== Gopc (Golgi-associated PDZ and coiled-coil motif-containing protein), Mus musculus ==

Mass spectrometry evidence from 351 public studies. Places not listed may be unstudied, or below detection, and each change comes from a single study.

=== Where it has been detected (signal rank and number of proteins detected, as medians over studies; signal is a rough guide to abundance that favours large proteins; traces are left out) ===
primary neurons [#260 of 9200 (1 study)]
mini-oocytes [#1100 of 6000 (1 study)]
large intestine [#1300 of 7300 (1 study)]
pancreas [#1400 of 7400 (2 studies, 830 to 2000)]
sperm [#1100 of 4200 (1 study)]
tenocytes [#1600 of 6200 (1 study)]
bone marrow inflammatory monocytes [#1700 of 6700 (1 study)]
round spermatids [#1600 of 6100 (2 studies, 1300 to 2000)]
visceral adipose tissue [#1700 of 6300 (2 studies, 1600 to 1800)]
B16 cells [#1600 of 5600 (1 study)]
liver sinusoidal endothelial cells [#1900 of 6500 (1 study)]
proximal colon [#1900 of 5900 (1 study)]
Paneth cells [#1700 of 4600 (1 study)]
Paneth cells (Mus musculus with Salmonella enterica) [#1700 of 4600 (1 study)]
pericytes [#1800 of 5000 (1 study)]
γδT17 cells [#2000 of 6100 (1 study)]
kidney tubules [#2000 of 6100 (2 studies, 1900 to 2000)]
bEnd.3 cells [#1900 of 5300 (2 studies, 1100 to 2600)]
spermatocytes [#2100 of 7000 (1 study)]
subcutaneous adipose tissue [#2000 of 6200 (2 studies, 1700 to 2400)]
sublingual gland [#1600 of 3900 (1 study)]
podocytes [#2200 of 7400 (1 study)]
brown adipose tissue [#2100 of 6300 (2 studies, 1900 to 2300)]
colon (Mus musculus with Citrobacter rodentium) [#1800 of 4700 (1 study)]
glomeruli [#2600 of 9700 (1 study)]
hepatocytes [#2300 of 7100 (2 studies, 2100 to 2500)]
colon epithelium (Mus musculus with Citrobacter rodentium) [#2200 of 6300 (1 study)]
colon [#2100 of 6100 (6 studies, 1500 to 4000)]
B16-F10 cells [#2400 of 7400 (1 study)]
pancreatic islets [#2400 of 7200 (4 studies, 2000 to 3100)]
distal colon [#2200 of 6000 (1 study)]
mIMCD3 cells [#2100 of 5400 (1 study)]
kidney glomerulus [#2800 of 8800 (1 study)]
intestinal epithelial cells [#2500 of 7300 (1 study)]
cancer-associated fibroblasts [#2200 of 5500 (1 study)]
full-grown oocytes [#2000 of 4200 (1 study)]
kidney [#2300 of 5800 (16 studies, middle half 1900 to 2600)]
dorsal root ganglion [#2700 of 7900 (3 studies, 2400 to 2800)]
IMG microglial cells [#2700 of 7700 (2 studies, 2400 to 3000)]
midbrain [#2200 of 5100 (1 study)]
spinal cord macrophages [#2800 of 8400 (1 study)]
pancreatic cancer organoids [#2200 of 5100 (1 study)]
submandibular gland [#2000 of 3900 (1 study)]
epididymal white adipose tissue [#2400 of 5500 (4 studies, 2100 to 3600)]
spinal cord stem cell cultures [#2900 of 7700 (1 study)]
glomerular endothelial cells [#2100 of 4000 (1 study)]
immortalized macrophages [#2300 of 4900 (1 study)]
testis [#2600 of 5900 (7 studies, 1200 to 4700)]
blood progenitor cells [#3100 of 8300 (1 study)]
mammary tumor cells [#1800 of 2700 (1 study)]
prefrontal cortex [#2700 of 6200 (3 studies, 2200 to 3800)]
Neuro-2a cells [#2900 of 7200 (2 studies, 2400 to 3500)]
paw skin [#2900 of 6900 (2 studies, 2600 to 3100)]
E0771 cells [#2700 of 6000 (1 study)]
pre-B cells [#1900 of 3100 (1 study)]
cortical neurons [#2700 of 6000 (5 studies, 1900 to 3700)]
colon epithelial cells [#2900 of 6800 (3 studies, 2300 to 3000)]
cerebral cortex [#2900 of 6600 (7 studies, 2200 to 3700)]
pancreatic cancer cells [#3000 of 7100 (1 study)]
iKras PDAC cells [#2500 of 5100 (1 study)]
LLC cells [#2600 of 5500 (1 study)]
bone marrow-derived macrophages [#2800 of 6300 (6 studies, 2300 to 3400)]
mesangial cells [#2100 of 3500 (1 study)]
hematopoietic progenitor cells [#2900 of 6600 (1 study)]
glomerulus [#2800 of 6300 (3 studies, 2400 to 3600)]
fibroblasts [#3200 of 7900 (1 study)]
Th2 cells [#3000 of 7200 (2 studies, 3000 to 3100)]
stomach [#3200 of 7700 (3 studies, 2300 to 4400)]
soleus muscle [#2500 of 4800 (1 study)]
gonadal adipose tissue [#2900 of 6400 (1 study)]
Hepa 1-6 cells [#2800 of 6100 (2 studies, 1900 to 3700)]
N9 microglia [#2900 of 6300 (1 study)]
liver [#2700 of 5500 (57 studies, middle half 2200 to 3100)]
immortalized bone marrow-derived macrophages [#2500 of 4800 (4 studies, 2000 to 3800)]
cytotoxic T cells [#3000 of 6600 (5 studies, 2200 to 3300)]
forebrain excitatory neurons [#2500 of 4700 (1 study)]
striatum [#3200 of 7200 (4 studies, 2300 to 4000)]
embryonic fibroblasts [#3100 of 6900 (12 studies, middle half 2600 to 3400)]
B cells [#3100 of 6800 (2 studies)]
CLU177 cells [#2400 of 4100 (1 study)]
skin fibroblasts [#2800 of 5400 (1 study)]
cecum [#2400 of 4200 (1 study)]
activated CD4+ T cells [#2600 of 4600 (2 studies, 2400 to 2700)]
C2C12 myotubes [#2800 of 5300 (2 studies, 2500 to 3100)]
inhibitory forebrain neurons [#2400 of 3800 (1 study)]
subcutaneous white adipose tissue [#3000 of 6100 (3 studies, 2800 to 4300)]
lung tumor [#2900 of 5500 (1 study)]
kidney medullary cells [#2500 of 4200 (1 study)]
cerebellum [#3100 of 6300 (6 studies, 2100 to 3500)]
heart left ventricle [#2800 of 5100 (2 studies, 2600 to 2900)]
sciatic nerve [#3200 of 6700 (4 studies, 2600 to 4200)]
brain [#3200 of 6700 (20 studies, middle half 2800 to 3900)]
spermatogonia [#3400 of 7300 (1 study)]
ML-1 cells [#3300 of 7000 (1 study)]
gastric epithelial cells [#2600 of 4400 (1 study)]
hippocampus [#3200 of 6300 (12 studies, middle half 2400 to 3900)]
aorta [#2800 of 4800 (1 study)]
cultured hippocampal neurons [#2700 of 4400 (1 study)]
small intestine [#3100 of 6000 (2 studies, 1600 to 4700)]
MIN6 cells [#3000 of 5600 (2 studies, 2000 to 4100)]
naive CD8+ T cells [#2700 of 4300 (1 study)]
NSC-34 cells [#3200 of 6300 (1 study)]
ileum [#3200 of 6100 (1 study)]
retina [#3600 of 7300 (3 studies, 3100 to 4600)]
C2C12 cells [#3200 of 6100 (2 studies, 2800 to 3700)]
lung [#3400 of 6600 (11 studies, middle half 3100 to 3700)]
CD8+ T cells [#3500 of 6700 (11 studies, middle half 2200 to 3600)]
calvarial osteoblasts [#2900 of 4800 (1 study)]
intestine [#3700 of 7600 (3 studies, 2400 to 4500)]
right ventricle [#3000 of 5100 (1 study)]
cortico-hippocampal neurons [#2700 of 4000 (1 study)]
left atrium [#3100 of 5300 (2 studies)]
peritoneal mast cells [#2900 of 4700 (1 study)]
bone marrow monocytes [#2800 of 4100 (1 study)]
lung adenocarcinoma cells [#3200 of 5500 (1 study)]
spleen [#3900 of 8100 (5 studies, 2900 to 4400)]
Ba/F3 cells [#3200 of 5300 (2 studies, 2600 to 3700)]
astrocytes [#3600 of 6800 (2 studies, 2800 to 4300)]
AML cells [#3200 of 5600 (1 study)]
spinal cord [#3200 of 5300 (2 studies, 2200 to 4100)]
thalamus [#4100 of 8800 (1 study)]
neural stem cells [#3500 of 6500 (2 studies, 1900 to 5200)]
activated B cells [#3900 of 7800 (2 studies, 3700 to 4100)]
cultured microglia [#3700 of 7000 (1 study)]
cortical astrocytes [#3500 of 6500 (1 study)]
spleen B cells [#3400 of 5900 (2 studies, 3300 to 3500)]
neuroblastoma tumor [#4000 of 8200 (2 studies, 3900 to 4100)]
hippocampal neurons [#3800 of 7300 (2 studies, 3400 to 4200)]
heart [#3400 of 5900 (7 studies, 2200 to 4500)]
RAW264.7 cells [#3300 of 5300 (3 studies, 3100 to 3300)]
natural killer cells [#3100 of 4600 (1 study)]
NIH-3T3 cells [#3400 of 5700 (5 studies, 2800 to 3900)]
GT1-7 cells [#2900 of 4200 (1 study)]
diaphragm [#3500 of 6100 (1 study)]
nucleus accumbens [#3300 of 5400 (1 study)]
cortical neurons (Mus musculus with West Nile virus) [#3200 of 4800 (1 study)]
J774A.1 cells [#3500 of 5900 (1 study)]
T cells [#3900 of 7400 (1 study)]
ovary [#3800 of 6900 (2 studies, 3300 to 4300)]
CD4+ T cells [#3700 of 6600 (6 studies, 1900 to 4600)]
peritoneal macrophages [#3800 of 6800 (1 study)]
brainstem [#3300 of 5000 (2 studies, 2000 to 4500)]
pancreatic epithelial cells [#3400 of 5400 (1 study)]
right atrium [#3500 of 5500 (2 studies, 3100 to 3900)]
gonadal white adipocytes [#4100 of 7600 (1 study)]
small cell lung cancer cells [#3600 of 5700 (1 study)]
left ventricle [#3400 of 5200 (2 studies, 3000 to 3900)]
forebrain [#4100 of 7600 (1 study)]
splenic red pulp macrophages [#3800 of 6400 (1 study)]
microglia [#3900 of 6700 (6 studies, 2800 to 5700)]
hepatoma cells [#4500 of 8600 (1 study)]
hypothalamus [#4000 of 6700 (4 studies, 3700 to 4500)]
MH22a cells [#3900 of 6300 (1 study)]
BMA3.1A7 cells [#3700 of 5500 (1 study)]
bone marrow [#4300 of 7600 (2 studies, 2800 to 5800)]
BV-2 cells [#4200 of 7100 (2 studies, 3600 to 4800)]
posterior presomitic mesoderm [#4300 of 7400 (1 study)]
forearm bone [#4000 of 6400 (1 study)]
anterior presomitic mesoderm [#4400 of 7500 (1 study)]
cardiac outflow tract [#4100 of 6200 (1 study)]
embryo head [#4400 of 7400 (1 study)]
thoracic aorta [#4600 of 7900 (1 study)]
thymus [#4700 of 7900 (2 studies, 4100 to 5300)]
primary myoblasts [#4100 of 6000 (1 study)]
adipose tissue [#4200 of 6500 (1 study)]
somites [#4600 of 7500 (1 study)]
embryonic stem cells [#4200 of 6400 (6 studies, 3200 to 4800)]
pelvis [#4200 of 6100 (1 study)]
MutuDC cells [#4300 of 6400 (1 study)]
femur [#4300 of 6200 (1 study)]
lung fibroblasts [#4600 of 7100 (1 study)]
pluripotent stem cells [#4600 of 7000 (1 study)]

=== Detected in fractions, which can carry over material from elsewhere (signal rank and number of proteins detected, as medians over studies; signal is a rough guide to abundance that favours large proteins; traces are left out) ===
kidney, nuclear extract [#1000 of 7200 (1 study)]
primary myoblasts, cytoplasm [#920 of 3800 (1 study)]
liver, nuclear extract [#1400 of 6500 (1 study)]
small intestinal epithelial cells, cytosol [#1300 of 4900 (1 study)]
lung, nuclear extract [#1700 of 7400 (1 study)]

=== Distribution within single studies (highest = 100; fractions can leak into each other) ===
kidney 100, liver 87, brain 51
kidney 100, large intestine 96, liver 71, small intestine 65, down to lung 29
dorsal root ganglion 100, paw skin 78, sciatic nerve 44, dorsal spinal cord 41

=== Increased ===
3T3-L1 adipocytes differentiated in culture; Lactobacillus reuteri lysate vs untreated, day 2 of differentiation: 1.7-fold (n=4)
cultured mouse cells with wild-type ZNG1; Beng50 vs untreated, wild-type cells: 2-fold (n=4)
mouse embryonic fibroblasts and early iPSC colonies during reprogramming with Yamanaka factors; day 3 vs day 0 of reprogramming, wild-type: 1.7-fold (n=3)
mouse embryonic fibroblasts and early iPSC colonies during reprogramming with Yamanaka factors; day 3 vs day 0 of reprogramming, CYLD-deficient: 1.9-fold (n=3)
Slc33a1 knockout KPK mouse lung cancer cells; Slc33a1 knockout with empty vector vs Slc33a1 cDNA add-back: 1.3-fold (n=3)
mouse embryonic fibroblast (MEF) cells; osmotic stress (sucrose 450 mosm/L, 24 h) vs control medium, both mock transfected: 2-fold (n=5)
mouse embryonic fibroblast (MEF) cells; osmotic stress (sucrose 450 mosm/L, 24 h) vs control medium, both Bpgm knockdown: 1.7-fold (n=5)
mouse MH22a hepatoma cells; tirapazamine-resistant subline (kept in 5 µM tirapazamine) vs parental line: 1.5-fold (n=3)
oocyte-like cells (mini-oocytes) induced in culture from mouse embryonic stem cells vs fully grown oocytes collected from ovaries of mice; 4F mini-oocytes (day 21) vs in vivo fully grown oocytes: 2.2-fold (n=3)
sorted male germ cells from mouse testis; early diplotene vs late pachytene spermatocytes: 1.6-fold (n=3)

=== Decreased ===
mouse Ba/F3 cells expressing FLT3-ITD with the insertion in the juxtamembrane domain; quizartinib (24 h) vs untreated: 1.7-fold (n=4)
brain of C57BL/6J mice; 4 weeks vs 1 week of age: 1.7-fold (n=9)
EpCAM+ colonic epithelial cells sorted from distal colon of C57BL/6 mice; wild-type C. rodentium-attached cells (6 dpi) vs uninfected: 1.9-fold (n=3)
EpCAM+ colonic epithelial cells sorted from distal colon of C57BL/6 mice; CRM12 C. rodentium-attached cells (6 dpi) vs uninfected: 2.1-fold (n=3)
cultured mouse cells with mutant ZNG1 vs cultured mouse cells with wild-type ZNG1; ZNG1 mutant vs wild type, both with Beng50: 4.1-fold (n=4)
laser-microdissected villi of the ileum of adult C57BL mice; alcohol-containing diet vs pair-fed control diet: 2.9-fold (n=7)
liver of male C57BL/6 mice; NPLC0393 vs no NPLC0393, both with CCl4: 1.4-fold (n=3)
liver of mice; liver-specific Lonp1 knockout vs wild type: 1.6-fold (n=3)
oocytes isolated from mouse ovaries; postnatal day 15 vs day 10: 1.8-fold (n=6)
testis of six-week-old male C57 mice; NHWD870 (4 mg/kg, 3 weeks) vs untreated: 1.5-fold (n=3)

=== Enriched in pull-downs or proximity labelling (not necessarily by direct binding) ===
streptavidin pull-downs of biotinylated proteins from mouse cortical neurons; PSD95 turboID vs no turboID: quantified only in PSD95 turboID (n=2)
chromatin immunoprecipitates from formaldehyde-crosslinked liver of C57BL/6N mice; CLOCK pull-down vs IgG control, ZT7: 3.8-fold (n=4)

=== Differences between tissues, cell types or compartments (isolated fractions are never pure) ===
Mus musculus; distal vs proximal colon epithelium: 5.6-fold lower (n=4)
Mus musculus; dorsal spinal cord vs dorsal root ganglia: 2.4-fold lower (n=6)
Mus musculus; villi vs crypts, both pair-fed: 1.8-fold higher (n=7)
Mus musculus; kidney vs brain: 2-fold higher (n=2)
Mus musculus; kidney vs brain: 1.4-fold higher (n=2)
Mus musculus nuclear extract; kidney vs liver, ZT4: 1.6-fold higher (n=3)
Mus musculus; liver vs brain: 1.7-fold higher (n=2)
Mus musculus nuclear extract; lung vs liver, ZT7: 2.4-fold lower (n=3)
Mus musculus nuclear extract; lung vs liver, ZT10: 1.7-fold lower (n=3)
Mus musculus; podocytes vs endothelial cells: 1.8-fold lower (n=5)

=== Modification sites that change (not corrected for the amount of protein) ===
S402 phosphorylation (Q8BH60): ULK1/ULK2 double knockout mouse embryonic fibroblasts; human ULK1 re-expression vs vector control, both starved in HBSS: 3.5-fold higher (n=5)